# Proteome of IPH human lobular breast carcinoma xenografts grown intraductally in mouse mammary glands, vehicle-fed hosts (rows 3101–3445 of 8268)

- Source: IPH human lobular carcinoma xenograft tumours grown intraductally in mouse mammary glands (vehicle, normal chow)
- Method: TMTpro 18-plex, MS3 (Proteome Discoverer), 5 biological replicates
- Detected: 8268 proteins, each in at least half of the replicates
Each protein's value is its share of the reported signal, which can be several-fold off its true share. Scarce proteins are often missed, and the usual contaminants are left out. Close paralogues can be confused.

rank	gene name	name	organism	share (ppm)	seen in
3101	Lamp1	Lysosome-associated membrane glycoprotein 1	Mus musculus	84	5/5
3102	SUGT1	Protein SGT1 homolog	Homo sapiens	84	5/5
3103	AFG3L2	Mitochondrial inner membrane m-AAA protease component AFG3L2	Homo sapiens	84	5/5
3104	CCDC88C	Protein Daple	Homo sapiens	84	5/5
3105	SMARCA1	SWI/SNF-related matrix-associated actin-dependent regulator of chromatin subfamily A member 1	Homo sapiens	84	5/5
3106	PIP4P1	Type 1 phosphatidylinositol 4,5-bisphosphate 4-phosphatase	Homo sapiens	84	5/5
3107	Cacna2d1	Voltage-dependent calcium channel subunit alpha-2/delta-1	Mus musculus	84	5/5
3108	Fkbp9	Peptidyl-prolyl cis-trans isomerase FKBP9	Mus musculus	84	5/5
3109	CCT4	T-complex protein 1 subunit delta	Homo sapiens	84	5/5
3110	AAMP	Angio-associated migratory cell protein	Homo sapiens	84	5/5
3111	MRPL46	Large ribosomal subunit protein mL46	Homo sapiens	84	5/5
3112	OSBPL2	Oxysterol-binding protein-related protein 2	Homo sapiens	84	5/5
3113	BAIAP2	BAR/IMD domain-containing adapter protein 2	Homo sapiens	84	5/5
3114	Gla	Alpha-galactosidase A	Mus musculus	84	5/5
3115	AAMDC	Mth938 domain-containing protein	Homo sapiens	84	5/5
3116	Mccc1	Methylcrotonoyl-CoA carboxylase subunit alpha, mitochondrial	Mus musculus	84	5/5
3117	NT5C3A	Cytosolic 5'-nucleotidase 3A	Homo sapiens	84	5/5
3118	Nanp	N-acylneuraminate-9-phosphatase	Mus musculus	84	5/5
3119	RAI14	Ankycorbin	Homo sapiens	84	5/5
3120	Tpt1	Translationally-controlled tumor protein	Mus musculus	84	5/5
3121	MIPEP	Mitochondrial intermediate peptidase	Homo sapiens	84	5/5
3122	SMARCA2	SWI/SNF-related matrix-associated actin-dependent regulator of chromatin subfamily A member 2	Homo sapiens	84	5/5
3123	LSM14B	Protein LSM14 homolog B	Homo sapiens	83	5/5
3124	ZC3HC1	Zinc finger C3HC-type protein 1	Homo sapiens	83	5/5
3125	DGLUCY	D-glutamate cyclase, mitochondrial	Homo sapiens	83	5/5
3126	UMAD1	UBAP1-MVB12-associated (UMA)-domain containing protein 1	Homo sapiens	83	5/5
3127	BRD3	Bromodomain-containing protein 3	Homo sapiens	83	5/5
3128	Apoc3	Apolipoprotein C-III	Mus musculus	83	5/5
3129	ITSN2	Intersectin-2	Homo sapiens	83	5/5
3130	Nans	N-acetylneuraminate-9-phosphate synthase	Mus musculus	83	5/5
3131	TFIP11	Tuftelin-interacting protein 11	Homo sapiens	83	5/5
3132	EDEM3	ER degradation-enhancing alpha-mannosidase-like protein 3	Homo sapiens	83	5/5
3133	TIPRL	TIP41-like protein	Homo sapiens	83	5/5
3134	Akr1c13	Aldo-keto reductase family 1 member C13	Mus musculus	83	5/5
3135	Eif3g	Eukaryotic translation initiation factor 3 subunit G	Mus musculus	83	5/5
3136	POLR1G	DNA-directed RNA polymerase I subunit RPA34	Homo sapiens	83	5/5
3137	DAP	Death-associated protein 1	Homo sapiens	83	5/5
3138	Prkar2b	cAMP-dependent protein kinase type II-beta regulatory subunit	Mus musculus	83	5/5
3139	ITCH	E3 ubiquitin-protein ligase Itchy homolog	Homo sapiens	83	5/5
3140	SRSF10	Serine/arginine-rich splicing factor 10	Homo sapiens	83	5/5
3141	PRPS2	Ribose-phosphate pyrophosphokinase 2	Homo sapiens	83	5/5
3142	PI4KB	Phosphatidylinositol 4-kinase beta	Homo sapiens	83	5/5
3143	PSMD2	26S proteasome non-ATPase regulatory subunit 2	Homo sapiens	83	5/5
3144	DHX40	Probable ATP-dependent RNA helicase DHX40	Homo sapiens	82	5/5
3145	Lrrfip1	Leucine-rich repeat flightless-interacting protein 1	Mus musculus	82	5/5
3146	CPSF4	Cleavage and polyadenylation specificity factor subunit 4	Homo sapiens	82	5/5
3147	XPC	DNA repair protein complementing XP-C cells	Homo sapiens	82	5/5
3148	ERG28	Ergosterol biosynthetic protein 28 homolog	Homo sapiens	82	5/5
3149	HP1BP3	Heterochromatin protein 1-binding protein 3	Homo sapiens	82	5/5
3150	SMARCD1	SWI/SNF-related matrix-associated actin-dependent regulator of chromatin subfamily D member 1	Homo sapiens	82	5/5
3151	MPST	3-mercaptopyruvate sulfurtransferase	Homo sapiens	82	5/5
3152	Dhdh	Trans-1,2-dihydrobenzene-1,2-diol dehydrogenase	Mus musculus	82	5/5
3153	MRPS2	Small ribosomal subunit protein uS2m	Homo sapiens	82	5/5
3154	Tpd52l2	Tumor protein D54	Mus musculus	82	5/5
3155	SYVN1	E3 ubiquitin-protein ligase synoviolin	Homo sapiens	82	5/5
3156	Efr3a	Protein EFR3 homolog A	Mus musculus	82	5/5
3157	DIABLO	Diablo IAP-binding mitochondrial protein	Homo sapiens	82	5/5
3158	Eif2s2	Eukaryotic translation initiation factor 2 subunit 2	Mus musculus	82	5/5
3159	UAP1	UDP-N-acetylhexosamine pyrophosphorylase	Homo sapiens	82	5/5
3160	ERI3	ERI1 exoribonuclease 3	Homo sapiens	82	5/5
3161	MRPL28	Large ribosomal subunit protein bL28m	Homo sapiens	82	5/5
3162	NUP37	Nucleoporin Nup37	Homo sapiens	82	5/5
3163	Prpf38a	Pre-mRNA-splicing factor 38A	Mus musculus	82	5/5
3164	Tnfaip8	Tumor necrosis factor alpha-induced protein 8	Mus musculus	82	5/5
3165	DAAM1	Disheveled-associated activator of morphogenesis 1	Homo sapiens	82	5/5
3166	NBEAL2	Neurobeachin-like protein 2	Homo sapiens	82	5/5
3167	Rp2	Protein XRP2	Mus musculus	82	5/5
3168	GLCE	D-glucuronyl C5-epimerase	Homo sapiens	82	5/5
3169	Lyar	Cell growth-regulating nucleolar protein	Mus musculus	81	5/5
3170	Nap1l4	Nucleosome assembly protein 1-like 4	Mus musculus	81	5/5
3171	Pex19	Peroxisomal biogenesis factor 19	Mus musculus	81	5/5
3172	Naalad2	N-acetylated-alpha-linked acidic dipeptidase 2	Mus musculus	81	5/5
3173	MPRIP	Myosin phosphatase Rho-interacting protein	Homo sapiens	81	5/5
3174	POP1	Ribonucleases P/MRP protein subunit POP1	Homo sapiens	81	5/5
3175	Ndufs6	NADH dehydrogenase [ubiquinone] iron-sulfur protein 6, mitochondrial	Mus musculus	81	5/5
3176	PCCA	Propionyl-CoA carboxylase alpha chain, mitochondrial	Homo sapiens	81	5/5
3177	HMOX2	Heme oxygenase 2	Homo sapiens	81	5/5
3178	TCEA3	Transcription elongation factor A protein 3	Homo sapiens	81	5/5
3179	TMX3	Protein disulfide-isomerase TMX3	Homo sapiens	81	5/5
3180	PHIP	PH-interacting protein	Homo sapiens	81	5/5
3181	Nedd8	Ubiquitin-like protein NEDD8	Mus musculus	81	5/5
3182	UPF3B	Regulator of nonsense transcripts 3B	Homo sapiens	81	5/5
3183	CISD1	CDGSH iron-sulfur domain-containing protein 1	Homo sapiens	81	5/5
3184	Epb41l3	Band 4.1-like protein 3	Mus musculus	81	5/5
3185	WDR82	WD repeat-containing protein 82	Homo sapiens	81	5/5
3186	Nt5e	5'-nucleotidase	Mus musculus	81	5/5
3187	VPS50	Syndetin	Homo sapiens	81	5/5
3188	Rida	2-iminobutanoate/2-iminopropanoate deaminase	Mus musculus	81	5/5
3189	MRPL22	Large ribosomal subunit protein uL22m	Homo sapiens	81	5/5
3190	CYB561	Transmembrane ascorbate-dependent reductase CYB561	Homo sapiens	81	5/5
3191	VPS11	Vacuolar protein sorting-associated protein 11 homolog	Homo sapiens	81	5/5
3192	MMUT	Methylmalonyl-CoA mutase, mitochondrial	Homo sapiens	81	5/5
3193	NMNAT1	Nicotinamide/nicotinic acid mononucleotide adenylyltransferase 1	Homo sapiens	81	5/5
3194	EIF2B2	Translation initiation factor eIF2B subunit beta	Homo sapiens	81	5/5
3195	ATP6V1B2	V-type proton ATPase subunit B, brain isoform	Homo sapiens	80	5/5
3196	TSN	Translin	Homo sapiens	80	5/5
3197	Aldh4a1	Delta-1-pyrroline-5-carboxylate dehydrogenase, mitochondrial	Mus musculus	80	5/5
3198	GATD1	Glutamine amidotransferase-like class 1 domain-containing protein 1	Homo sapiens	80	5/5
3199	Ndufa10	NADH dehydrogenase [ubiquinone] 1 alpha subcomplex subunit 10, mitochondrial	Mus musculus	80	5/5
3200	Gss	Glutathione synthetase	Mus musculus	80	5/5
3201	NUP43	Nucleoporin Nup43	Homo sapiens	80	5/5
3202	PKIB	cAMP-dependent protein kinase inhibitor beta	Homo sapiens	80	5/5
3203	Tns2	Tensin-2	Mus musculus	80	5/5
3204	Nmt1	Glycylpeptide N-tetradecanoyltransferase 1	Mus musculus	80	5/5
3205	NCSTN	Nicastrin	Homo sapiens	80	5/5
3206	Ttc38	Tetratricopeptide repeat protein 38	Mus musculus	80	5/5
3207	Echdc1	Ethylmalonyl-CoA decarboxylase	Mus musculus	80	5/5
3208	TSPAN31	Tetraspanin-31	Homo sapiens	80	5/5
3209	MMAB	Corrinoid adenosyltransferase MMAB	Homo sapiens	80	5/5
3210	OCLN	Occludin	Homo sapiens	80	5/5
3211	BSDC1	BSD domain-containing protein 1	Homo sapiens	80	5/5
3212	ACOT8	Acyl-coenzyme A thioesterase 8	Homo sapiens	80	5/5
3213	Kif3a	Kinesin-like protein KIF3A	Mus musculus	80	5/5
3214	ATP1B3	Sodium/potassium-transporting ATPase subunit beta-3	Homo sapiens	80	5/5
3215	Cd38	ADP-ribosyl cyclase/cyclic ADP-ribose hydrolase 1	Mus musculus	80	5/5
3216	Dag1	Dystroglycan 1	Mus musculus	80	5/5
3217	USE1	Vesicle transport protein USE1	Homo sapiens	80	5/5
3218	Fggy	FGGY carbohydrate kinase domain-containing protein	Mus musculus	80	5/5
3219	Hmgn3	High mobility group nucleosome-binding domain-containing protein 3	Mus musculus	80	5/5
3220	Nkiras2	NF-kappa-B inhibitor-interacting Ras-like protein 2	Mus musculus	80	5/5
3221	USP8	Ubiquitin carboxyl-terminal hydrolase 8	Homo sapiens	80	5/5
3222	Trim25	E3 ubiquitin/ISG15 ligase TRIM25	Mus musculus	80	5/5
3223	FAF2	FAS-associated factor 2	Homo sapiens	80	5/5
3224	Inmt	Indolethylamine N-methyltransferase	Mus musculus	80	5/5
3225	COASY	Bifunctional coenzyme A synthase	Homo sapiens	80	5/5
3226	MAPK8IP3	C-Jun-amino-terminal kinase-interacting protein 3	Homo sapiens	80	5/5
3227	Srrm1	Serine/arginine repetitive matrix protein 1	Mus musculus	80	5/5
3228	ACAT2	Acetyl-CoA acetyltransferase, cytosolic	Homo sapiens	80	5/5
3229	Csad	Cysteine sulfinic acid decarboxylase	Mus musculus	80	5/5
3230	Sipa1	Signal-induced proliferation-associated protein 1	Mus musculus	80	5/5
3231	PLEK	Pleckstrin	Homo sapiens	80	5/5
3232	POLR1A	DNA-directed RNA polymerase I subunit RPA1	Homo sapiens	80	5/5
3233	NOL11	Nucleolar protein 11	Homo sapiens	80	5/5
3234	HACD3	Very-long-chain (3R)-3-hydroxyacyl-CoA dehydratase 3	Homo sapiens	79	5/5
3235	ARHGAP27	Rho GTPase-activating protein 27	Homo sapiens	79	5/5
3236	Srrt	Serrate RNA effector molecule homolog	Mus musculus	79	5/5
3237	VPS33B	Vacuolar protein sorting-associated protein 33B	Homo sapiens	79	5/5
3238	Pdap1	28 kDa heat- and acid-stable phosphoprotein	Mus musculus	79	5/5
3239	Agap3	Arf-GAP with GTPase, ANK repeat and PH domain-containing protein 3	Mus musculus	79	5/5
3240	BNIP3	BCL2/adenovirus E1B 19 kDa protein-interacting protein 3	Homo sapiens	79	5/5
3241	SRCIN1	SRC kinase signaling inhibitor 1	Homo sapiens	79	5/5
3242	VPS25	Vacuolar protein-sorting-associated protein 25	Homo sapiens	79	5/5
3243	Vwf	von Willebrand factor	Mus musculus	79	5/5
3244	RPL21	Large ribosomal subunit protein eL21	Homo sapiens	79	5/5
3245	LIN7C	Protein lin-7 homolog C	Homo sapiens	79	5/5
3246	Suclg1	Succinate--CoA ligase [ADP/GDP-forming] subunit alpha, mitochondrial	Mus musculus	79	5/5
3247	ARL2	ADP-ribosylation factor-like protein 2	Homo sapiens	79	5/5
3248	PHF3	PHD finger protein 3	Homo sapiens	79	5/5
3249	HAT1	Histone acetyltransferase type B catalytic subunit	Homo sapiens	79	5/5
3250	Sod2	Superoxide dismutase [Mn], mitochondrial	Mus musculus	79	5/5
3251	Cd44	CD44 antigen	Mus musculus	79	5/5
3252	FNBP4	Formin-binding protein 4	Homo sapiens	79	5/5
3253	STX3	Syntaxin-3	Homo sapiens	79	5/5
3254	Snca	Alpha-synuclein	Mus musculus	79	5/5
3255	HSPA12B	Heat shock 70 kDa protein 12B	Homo sapiens	79	5/5
3256	WDR75	WD repeat-containing protein 75	Homo sapiens	79	5/5
3257	CARM1	Histone-arginine methyltransferase CARM1	Homo sapiens	79	5/5
3258	ACTBL2	Beta-actin-like protein 2	Homo sapiens	79	5/5
3259	Sh3bgrl	Adapter Sh3bgrl	Mus musculus	79	5/5
3260	AP2A1	AP-2 complex subunit alpha-1	Homo sapiens	79	5/5
3261	Mrc2	C-type mannose receptor 2	Mus musculus	79	5/5
3262	NDUFS3	NADH dehydrogenase [ubiquinone] iron-sulfur protein 3, mitochondrial	Homo sapiens	79	5/5
3263	SRXN1	Sulfiredoxin-1	Homo sapiens	79	5/5
3264	RPS13	Small ribosomal subunit protein uS15	Homo sapiens	79	5/5
3265	TOR1A	Torsin-1A	Homo sapiens	79	5/5
3266	DYNC1LI2	Cytoplasmic dynein 1 light intermediate chain 2	Homo sapiens	79	5/5
3267	Cnn2	Calponin-2	Mus musculus	78	5/5
3268	MIX23	Protein MIX23	Homo sapiens	78	5/5
3269	TXNL1	Thioredoxin-like protein 1	Homo sapiens	78	5/5
3270	NDUFB5	NADH dehydrogenase [ubiquinone] 1 beta subcomplex subunit 5, mitochondrial	Homo sapiens	78	5/5
3271	SPAG7	Sperm-associated antigen 7	Homo sapiens	78	5/5
3272	LSM12	Protein LSM12	Homo sapiens	78	5/5
3273	LRRC57	Leucine-rich repeat-containing protein 57	Homo sapiens	78	5/5
3274	ANO6	Anoctamin-6	Homo sapiens	78	5/5
3275	Arhgef7	Rho guanine nucleotide exchange factor 7	Mus musculus	78	5/5
3276	NCAPD2	Condensin complex subunit 1	Homo sapiens	78	5/5
3277	RELA	Transcription factor p65	Homo sapiens	78	5/5
3278	MOB1B	MOB kinase activator 1B	Homo sapiens	78	5/5
3279	Ctps2	CTP synthase 2	Mus musculus	78	5/5
3280	Stk38	Serine/threonine-protein kinase 38	Mus musculus	78	5/5
3281	MRPL24	Large ribosomal subunit protein uL24m	Homo sapiens	78	5/5
3282	Abhd14b	Putative protein-lysine deacylase ABHD14B	Mus musculus	78	5/5
3283	Il16	Pro-interleukin-16	Mus musculus	78	5/5
3284	ACP3	Prostatic acid phosphatase	Homo sapiens	78	5/5
3285	Gpld1	Phosphatidylinositol-glycan-specific phospholipase D	Mus musculus	78	5/5
3286	Ankfy1	Rabankyrin-5	Mus musculus	78	5/5
3287	Srsf6	Serine/arginine-rich splicing factor 6	Mus musculus	78	5/5
3288	AVL9	Late secretory pathway protein AVL9 homolog	Homo sapiens	78	5/5
3289	Bcat2	Branched-chain-amino-acid aminotransferase, mitochondrial	Mus musculus	78	5/5
3290	LPCAT1	Lysophosphatidylcholine acyltransferase 1	Homo sapiens	78	5/5
3291	CMTR1	Cap-specific mRNA (nucleoside-2'-O-)-methyltransferase 1	Homo sapiens	78	5/5
3292	MIS12	Protein MIS12 homolog	Homo sapiens	78	5/5
3293	RAB2B	Ras-related protein Rab-2B	Homo sapiens	78	5/5
3294	VAT1	Synaptic vesicle membrane protein VAT-1 homolog	Homo sapiens	78	5/5
3295	SYTL1	Synaptotagmin-like protein 1	Homo sapiens	78	5/5
3296	Nmi	N-myc-interactor	Mus musculus	78	5/5
3297	MRPL20	Large ribosomal subunit protein bL20m	Homo sapiens	78	5/5
3298	Cd14	Monocyte differentiation antigen CD14	Mus musculus	78	5/5
3299	Cdk5rap3	CDK5 regulatory subunit-associated protein 3	Mus musculus	78	5/5
3300	UGP2	UTP--glucose-1-phosphate uridylyltransferase	Homo sapiens	78	5/5
3301	HOOK2	Protein Hook homolog 2	Homo sapiens	78	5/5
3302	Rap1gds1	Rap1 GTPase-GDP dissociation stimulator 1	Mus musculus	78	5/5
3303	IDH3G	Isocitrate dehydrogenase [NAD] subunit gamma, mitochondrial	Homo sapiens	78	5/5
3304	Maco1	Macoilin	Mus musculus	78	5/5
3305	Dpysl3	Dihydropyrimidinase-related protein 3	Mus musculus	77	5/5
3306	ATP5ME	ATP synthase F(0) complex subunit e, mitochondrial	Homo sapiens	77	5/5
3307	PHPT1	14 kDa phosphohistidine phosphatase	Homo sapiens	77	5/5
3308	INPP5K	Inositol polyphosphate 5-phosphatase K	Homo sapiens	77	5/5
3309	Psmb2	Proteasome subunit beta type-2	Mus musculus	77	5/5
3310	Nnt	NAD(P) transhydrogenase, mitochondrial	Mus musculus	77	5/5
3311	NAV1	Neuron navigator 1	Homo sapiens	77	5/5
3312	URI1	Unconventional prefoldin RPB5 interactor 1	Homo sapiens	77	5/5
3313	PRPF40B	Pre-mRNA-processing factor 40 homolog B	Homo sapiens	77	5/5
3314	Trip10	Cdc42-interacting protein 4	Mus musculus	77	5/5
3315	PSMB10	Proteasome subunit beta type-10	Homo sapiens	77	5/5
3316	DDX59	Probable ATP-dependent RNA helicase DDX59	Homo sapiens	77	5/5
3317	POLD1	DNA polymerase delta catalytic subunit	Homo sapiens	77	5/5
3318	TCEAL1	Transcription elongation factor A protein-like 1	Homo sapiens	77	5/5
3319	Ganc	Neutral alpha-glucosidase C	Mus musculus	77	5/5
3320	Mical1	[F-actin]-monooxygenase MICAL1	Mus musculus	77	3/5
3321	GLUD1	Glutamate dehydrogenase 1, mitochondrial	Homo sapiens	77	5/5
3322	Stam2	Signal transducing adapter molecule 2	Mus musculus	77	5/5
3323	OLA1	Obg-like ATPase 1	Homo sapiens	77	5/5
3324	Xpnpep1	Xaa-Pro aminopeptidase 1	Mus musculus	77	5/5
3325	RDH11	Retinol dehydrogenase 11	Homo sapiens	77	5/5
3326	Denr	Density-regulated protein	Mus musculus	77	5/5
3327	Fam98b	Protein FAM98B	Mus musculus	77	5/5
3328	RAB17	Ras-related protein Rab-17	Homo sapiens	77	5/5
3329	WARS2	Tryptophan--tRNA ligase, mitochondrial	Homo sapiens	77	5/5
3330	CRYM	Ketimine reductase mu-crystallin	Homo sapiens	76	5/5
3331	Mospd2	Motile sperm domain-containing protein 2	Mus musculus	76	5/5
3332	RBM25	RNA-binding protein 25	Homo sapiens	76	5/5
3333	Cyp4b1	Cytochrome P450 4B1	Mus musculus	76	5/5
3334	TRAPPC9	Trafficking protein particle complex subunit 9	Homo sapiens	76	5/5
3335	BCS1L	Mitochondrial chaperone BCS1	Homo sapiens	76	5/5
3336	ACY3	N-acyl-aromatic-L-amino acid amidohydrolase (carboxylate-forming)	Homo sapiens	76	5/5
3337	RMDN1	Regulator of microtubule dynamics protein 1	Homo sapiens	76	5/5
3338	NOMO2	BOS complex subunit NOMO2	Homo sapiens	76	5/5
3339	Rabggtb	Geranylgeranyl transferase type-2 subunit beta	Mus musculus	76	5/5
3340	EPS8L2	Epidermal growth factor receptor kinase substrate 8-like protein 2	Homo sapiens	76	5/5
3341	RMND1	Required for meiotic nuclear division protein 1 homolog	Homo sapiens	76	5/5
3342	Chmp5	Charged multivesicular body protein 5	Mus musculus	76	5/5
3343	Ddah1	N(G),N(G)-dimethylarginine dimethylaminohydrolase 1	Mus musculus	76	5/5
3344	PPP1R11	E3 ubiquitin-protein ligase PPP1R11	Homo sapiens	76	5/5
3345	Phyhd1	Phytanoyl-CoA dioxygenase domain-containing protein 1	Mus musculus	76	5/5
3346	SHROOM2	Protein Shroom2	Homo sapiens	76	5/5
3347	Pecam1	Platelet endothelial cell adhesion molecule	Mus musculus	76	5/5
3348	ATP5F1A	ATP synthase F(1) complex subunit alpha, mitochondrial	Homo sapiens	76	5/5
3349	Rock2	Rho-associated protein kinase 2	Mus musculus	76	5/5
3350	IPO4	Importin-4	Homo sapiens	76	5/5
3351	TRIAP1	TP53-regulated inhibitor of apoptosis 1	Homo sapiens	76	5/5
3352	Rpl6	Large ribosomal subunit protein eL6	Mus musculus	76	5/5
3353	SERGEF	Secretion-regulating guanine nucleotide exchange factor	Homo sapiens	76	5/5
3354	PGM3	Phosphoacetylglucosamine mutase	Homo sapiens	76	5/5
3355	BIRC2	Baculoviral IAP repeat-containing protein 2	Homo sapiens	76	5/5
3356	Trex1	Three-prime repair exonuclease 1	Mus musculus	76	5/5
3357	KDM2A	Lysine-specific demethylase 2A	Homo sapiens	76	5/5
3358	Bpgm	Bisphosphoglycerate mutase	Mus musculus	76	5/5
3359	MRPL48	Large ribosomal subunit protein mL48	Homo sapiens	76	5/5
3360	Atxn10	Ataxin-10	Mus musculus	76	5/5
3361	STOM	Stomatin	Homo sapiens	76	5/5
3362	MVB12A	Multivesicular body subunit 12A	Homo sapiens	76	5/5
3363	Lman2	Vesicular integral-membrane protein VIP36	Mus musculus	76	5/5
3364	BPTF	Nucleosome-remodeling factor subunit BPTF	Homo sapiens	75	5/5
3365	SRFBP1	Serum response factor-binding protein 1	Homo sapiens	75	5/5
3366	RCL1	RNA 3'-terminal phosphate cyclase-like protein	Homo sapiens	75	5/5
3367	Taok2	Serine/threonine-protein kinase TAO2	Mus musculus	75	5/5
3368	FAAH	Fatty-acid amide hydrolase 1	Homo sapiens	75	5/5
3369	PDPK1	3-phosphoinositide-dependent protein kinase 1	Homo sapiens	75	5/5
3370	Zmpste24	CAAX prenyl protease 1 homolog	Mus musculus	75	5/5
3371	CST3	Cystatin-C	Homo sapiens	75	5/5
3372	Ap3d1	AP-3 complex subunit delta-1	Mus musculus	75	5/5
3373	ATP7A	Copper-transporting ATPase 1	Homo sapiens	75	5/5
3374	PSMB1	Proteasome subunit beta type-1	Homo sapiens	75	5/5
3375	NAPRT	Nicotinate phosphoribosyltransferase	Homo sapiens	75	5/5
3376	NCOA5	Nuclear receptor coactivator 5	Homo sapiens	75	5/5
3377	CHORDC1	Cysteine and histidine-rich domain-containing protein 1	Homo sapiens	75	5/5
3378	PHKB	Phosphorylase b kinase regulatory subunit beta	Homo sapiens	75	5/5
3379	VPS36	Vacuolar protein-sorting-associated protein 36	Homo sapiens	75	5/5
3380	LAGE3	EKC/KEOPS complex subunit LAGE3	Homo sapiens	75	5/5
3381	DOHH	Deoxyhypusine hydroxylase	Homo sapiens	75	5/5
3382	Lypla1	Acyl-protein thioesterase 1	Mus musculus	75	5/5
3383	ENPP1	Ectonucleotide pyrophosphatase/phosphodiesterase family member 1	Homo sapiens	75	5/5
3384	RTN1	Reticulon-1	Homo sapiens	75	5/5
3385	Rcn2	Reticulocalbin-2	Mus musculus	75	5/5
3386	UNG	Uracil-DNA glycosylase	Homo sapiens	75	5/5
3387	HSD17B1	17-beta-hydroxysteroid dehydrogenase type 1	Homo sapiens	75	5/5
3388	NIF3L1	NIF3-like protein 1	Homo sapiens	75	5/5
3389	Psmb6	Proteasome subunit beta type-6	Mus musculus	75	5/5
3390	FKBP7	Peptidyl-prolyl cis-trans isomerase FKBP7	Homo sapiens	75	5/5
3391	INTS7	Integrator complex subunit 7	Homo sapiens	75	5/5
3392	LONP2	Lon protease homolog 2, peroxisomal	Homo sapiens	75	5/5
3393	Rab11b	Ras-related protein Rab-11B	Mus musculus	75	5/5
3394	METTL2B	tRNA N(3)-cytidine methyltransferase METTL2B	Homo sapiens	75	5/5
3395	Septin5	Septin-5	Mus musculus	75	5/5
3396	MCAT	Malonyl-CoA-acyl carrier protein transacylase, mitochondrial	Homo sapiens	75	5/5
3397	Ndufb5	NADH dehydrogenase [ubiquinone] 1 beta subcomplex subunit 5, mitochondrial	Mus musculus	75	5/5
3398	BTAF1	TATA-binding protein-associated factor 172	Homo sapiens	75	5/5
3399	NLE1	Notchless protein homolog 1	Homo sapiens	75	5/5
3400	FOXK1	Forkhead box protein K1	Homo sapiens	74	5/5
3401	Pdlim7	PDZ and LIM domain protein 7	Mus musculus	74	5/5
3402	ORC4	Origin recognition complex subunit 4	Homo sapiens	74	5/5
3403	Hadhb	Trifunctional enzyme subunit beta, mitochondrial	Mus musculus	74	5/5
3404	TMEM63A	Mechanosensitive cation channel TMEM63A	Homo sapiens	74	5/5
3405	UTP4	U3 small nucleolar RNA-associated protein 4 homolog	Homo sapiens	74	5/5
3406	PHF2	Lysine-specific demethylase PHF2	Homo sapiens	74	5/5
3407	DUS1L	tRNA-dihydrouridine(16/17) synthase [NAD(P)(+)]-like	Homo sapiens	74	5/5
3408	Rab8b	Ras-related protein Rab-8B	Mus musculus	74	5/5
3409	Ift20	Intraflagellar transport protein 20 homolog	Mus musculus	74	5/5
3410	DENND2D	DENN domain-containing protein 2D	Homo sapiens	74	5/5
3411	Atp5me	ATP synthase F(0) complex subunit e, mitochondrial	Mus musculus	74	5/5
3412	Timm9	Mitochondrial import inner membrane translocase subunit Tim9	Mus musculus	74	5/5
3413	HEATR3	HEAT repeat-containing protein 3	Homo sapiens	74	5/5
3414	RAB4B	Ras-related protein Rab-4B	Homo sapiens	74	5/5
3415	Ppa2	Inorganic pyrophosphatase 2, mitochondrial	Mus musculus	74	5/5
3416	TANK	TRAF family member-associated NF-kappa-B activator	Homo sapiens	74	5/5
3417	AGO1	Protein argonaute-1	Homo sapiens	74	5/5
3418	MAPK3	Mitogen-activated protein kinase 3	Homo sapiens	74	5/5
3419	PTDSS2	Phosphatidylserine synthase 2	Homo sapiens	74	5/5
3420	PAK2	Serine/threonine-protein kinase PAK 2	Homo sapiens	74	5/5
3421	Nebl	LIM zinc-binding domain-containing Nebulette	Mus musculus	74	5/5
3422	Orc5	Origin recognition complex subunit 5	Mus musculus	74	5/5
3423	RGS3	Regulator of G-protein signaling 3	Homo sapiens	74	5/5
3424	Stip1	Stress-induced-phosphoprotein 1	Mus musculus	74	5/5
3425	SMARCC1	SWI/SNF complex subunit SMARCC1	Homo sapiens	73	5/5
3426	Gng12	Guanine nucleotide-binding protein G(I)/G(S)/G(O) subunit gamma-12	Mus musculus	73	5/5
3427	Rras	Ras-related protein R-Ras	Mus musculus	73	5/5
3428	PRPSAP2	Phosphoribosyl pyrophosphate synthase-associated protein 2	Homo sapiens	73	5/5
3429	Ppia	Peptidyl-prolyl cis-trans isomerase A	Mus musculus	73	5/5
3430	HGH1	Protein HGH1 homolog	Homo sapiens	73	5/5
3431	CFAP36	Cilia- and flagella-associated protein 36	Homo sapiens	73	5/5
3432	Hfe	Hereditary hemochromatosis protein homolog	Mus musculus	73	5/5
3433	Tjp2	Tight junction protein 2	Mus musculus	73	5/5
3434	Naga	Alpha-N-acetylgalactosaminidase	Mus musculus	73	5/5
3435	GLA	Alpha-galactosidase A	Homo sapiens	73	5/5
3436	AIP	AH receptor-interacting protein	Homo sapiens	73	5/5
3437	GLYR1	Cytokine-like nuclear factor N-PAC	Homo sapiens	73	5/5
3438	Blmh	Bleomycin hydrolase	Mus musculus	73	5/5
3439	VPS53	Vacuolar protein sorting-associated protein 53 homolog	Homo sapiens	73	5/5
3440	SELENOF	Selenoprotein F	Homo sapiens	73	5/5
3441	Napa	Alpha-soluble NSF attachment protein	Mus musculus	73	5/5
3442	RGS19	Regulator of G-protein signaling 19	Homo sapiens	73	5/5
3443	PACSIN2	Protein kinase C and casein kinase substrate in neurons protein 2	Homo sapiens	73	5/5
3444	AK3	GTP:AMP phosphotransferase AK3, mitochondrial	Homo sapiens	73	5/5
3445	Nampt	Nicotinamide phosphoribosyltransferase	Mus musculus	73	5/5